**DNA/RNA-binding protein Alba-like domain-containing protein (GLYMA_08G356000) in Glycine max**

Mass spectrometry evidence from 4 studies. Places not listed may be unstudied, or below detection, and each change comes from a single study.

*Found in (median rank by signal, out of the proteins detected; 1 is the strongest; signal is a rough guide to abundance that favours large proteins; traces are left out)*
alternative protein food — #600 of 4300 (1 study)
radicle — #1100 of 3100 (1 study)
root — #2000 of 5500 (1 study)
leaf — #3300 of 7200 (1 study)